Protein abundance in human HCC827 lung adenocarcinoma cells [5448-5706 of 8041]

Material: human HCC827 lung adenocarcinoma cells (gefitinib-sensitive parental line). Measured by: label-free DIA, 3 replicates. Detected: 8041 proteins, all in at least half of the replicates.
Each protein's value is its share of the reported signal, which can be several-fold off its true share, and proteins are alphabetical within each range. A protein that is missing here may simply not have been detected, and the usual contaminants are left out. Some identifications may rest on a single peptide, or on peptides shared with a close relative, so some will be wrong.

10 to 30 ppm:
AAK1; ABCA1; ABHD12; ADIPOR1; AHDC1; AIRIM; AKIRIN2; ALDH3B1; ANKMY2.
AP5Z1; APPBP2; ARHGAP8; ARHGEF17; ARK2N; ASAP2; ASCC1; ATF2; ATP6V0A1.
AURKB; BARD1; BORCS5; BRD7; BRI3BP; BSCL2; C2orf49; C7orf25; CABIN1.
CAMKK1; CAPN15; CARD11; CAV2; CBX8; CCNH; CD274; CDHR2; CEBPB.
CELF2; CENPM; CENPQ; CEP55; CETN2; CFAP298; CHEK1; CHMP3; CHURC1.
CIAO3; CLCN7; CLDN12; CLEC16A; CLIC2; CLK2; CMTM4; CNNM3; COBLL1.
COX8A; CP; CRELD1; CRLF3; CRYBG2; CTU2; CWC22; CXCL5; CYB561D2.
DAPK3; DCP2; DEGS1; DFFB; DGCR8; DHRS1; DHRS11; DNAJB14; DNAJC21.
DNMBP; DPH5; EED; EIF2D; ENDOG; EPB41L5; EPHB4; ERCC1; ESRRA.
FBXO4; FDX1; FGGY; FHIP1A; FTO; G6PC3; GDPD1; GHITM; GINS2.
GNPAT; GPAM; GRPEL2; GTF2H3; GTF2H5; HDAC8; HHLA2; HIRA; HOOK2.
HSD17B7; IFIT3; IFT172; IGFBP3; IL18; ILRUN; INTS10; INTS15; INTS5.
KIAA2013; KLC3; L3HYPDH; LAMTOR4; LONP2; LPCAT2; MAGED1; MAN2B2; MAPRE3.
MBD1; MDK; MED23; MICOS10; MITF; MKS1; MMS22L; MORC3; MRC2.
MRGBP; MRPL34; MRPL52; MRPS18C; MTERF4; MTMR12; NDUFB7; NGEF; NHLRC3.
NKIRAS2; NOB1; NQO2; NR2C2; NUDT14; OARD1; ORMDL1; ORMDL2; OSMR.
P2RX4; PARVA; PDLIM2; PDPK1; PHF19; PIGO; PIKFYVE; PKNOX1; PLPP3.
PODXL; POLR1D; POLR2J; PPIL3; PPM1F; PPP4R3B; PRCC; PRMT9; PROS1.
PTGR3; PTGS1; PUS7L; R3HDM1; RAB5IF; RAB8B; RABIF; RABL2B; RAD54B.
RAPGEF2; RASA2; RBBP5; RBBP9; RBFOX2; REL; RLIM; RMND5A; RPP38.
RPS27L; RRP36; RRP8; RSL24D1; RSPRY1; RUBCN; SASS6; SCAF8; SCAMP4.
SCIN; SCRN3; SDC4; SDE2; SECISBP2L; SEMA7A; SFT2D3; SIRT6; SLC15A4.
SLC31A1; SLC35E1; SLC35F6; SMAP2; SMARCAL1; SMC5; SMG9; SMNDC1; SMTN.
SOS1; SPART; SPC25; SPG7; SPIN1; SPTY2D1; SRPX2; STX18; SUMF1.
SURF1; SYNPO; TAF2; TCEAL4; TGS1; TIMM29; TM7SF3; TMA7; TMEM104.
TMEM11; TMEM14C; TMEM177; TMEM41B; TNRC18; TOM1L1; TOMM6; TPRA1; TRIM2.
TRIM65; TRIOBP; TRIR; TRPT1; TSPYL5; TXNL4B; UBAC2; UBP1; UQCC2.
USP43; WASHC3; WDR13; WDR19; WDR37; WDR45B; WFS1; YAE1; YIPF6.
ZBTB9; ZC3H8; ZFC3H1; ZFP64; ZHX3; ZNF414; ZNF827.